== MKI67 (FHA domain-containing protein) in Gallus gallus ==

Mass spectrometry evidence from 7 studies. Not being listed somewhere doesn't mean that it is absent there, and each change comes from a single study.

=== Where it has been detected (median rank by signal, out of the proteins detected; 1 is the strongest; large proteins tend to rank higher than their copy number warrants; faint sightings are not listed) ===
• bursa of Fabricius (Gallus gallus with Reticuloendotheliosis virus) — no. 2 of 5600 (1 study)
• DT40 cells — no. 240 of 4100 (1 study)
• midbrain — no. 1400 of 5800 (1 study)
• chondrogenic micromass culture — no. 2300 of 5900 (1 study)

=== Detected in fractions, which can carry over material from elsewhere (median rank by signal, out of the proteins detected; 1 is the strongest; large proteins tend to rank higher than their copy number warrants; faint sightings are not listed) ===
• cultured cells, chromosome scaffold — no. 2 of 200 (2 studies, 2 to 3)
• DT40 cells, chromatin — no. 64 of 4200 (1 study)

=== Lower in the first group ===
• day 15 vs day 1 of chondrogenic culture [chondrogenic micromass cultures from chicken embryonic limb bud chondroprogenitor cells]: 1.9-fold (n=3)
• day 6 vs day 1 of chondrogenic culture [chondrogenic micromass cultures from chicken embryonic limb bud chondroprogenitor cells]: 5.9-fold (n=3)

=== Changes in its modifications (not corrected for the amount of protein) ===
• S2483 phosphorylation (R4GLV4): 4 h incubation at 37.8 °C vs diapause [chicken embryos (blastoderm)]: 1.3-fold lower (n=3)